folA (Dihydrofolate reductase), Escherichia coli [P0ABQ4]

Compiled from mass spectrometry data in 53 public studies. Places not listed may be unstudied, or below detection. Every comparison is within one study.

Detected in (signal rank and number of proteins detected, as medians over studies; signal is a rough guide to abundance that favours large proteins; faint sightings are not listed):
biofilm: no. 580 of 2100 (2 studies, 360 to 800)
cultured cells (Escherichia coli with Escherichia phage hildybeyeler): no. 870 of 2400 (1 study)
cultured cells: no. 840 of 1900 (47 studies, middle half 640 to 1000)
cultured cells (Escherichia coli with Escherichia virus T7): no. 1100 of 2700 (1 study)
cultured cells (Escherichia coli with Eggerthella lenta): no. 910 of 1300 (1 study)

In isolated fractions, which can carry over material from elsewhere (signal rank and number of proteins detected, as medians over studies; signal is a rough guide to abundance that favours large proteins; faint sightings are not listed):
cultured cells, soluble fraction: no. 570 of 2100 (1 study)

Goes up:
Escherichia coli K-12 cells growing in LB; 90 min outgrowth vs stationary phase (0 min): 2.7x (n=2)
Escherichia coli BW25113 cells grown in M9 minimal medium; glucose plus casamino acids vs glucose only, argR deletion: 1.6x (n=3)
Escherichia coli cells grown in M9 minimal medium; glucose plus casamino acids vs glucose only, strain LY177: 1.6x (n=3)

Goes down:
Escherichia coli K-12 cells; norvaline added vs no addition, editing-deficient IleRS: 1.6x (n=4)
Escherichia coli K-12 MG1655 cells grown in Gutnick minimal medium and nitrogen-starved for 24 h; hfq deletion vs wild type: 1.5x (n=3)
engineered formatotrophic Escherichia coli K4 strains carrying the mevalonate pathway plasmid; evolved K4Me1 vs K4e parental strain, during mevalonate production: 2.2x (n=4)
engineered formatotrophic Escherichia coli K4 strains carrying the mevalonate pathway plasmid; evolved K4Me2 vs K4e parental strain, during mevalonate production: 4.2x (n=4)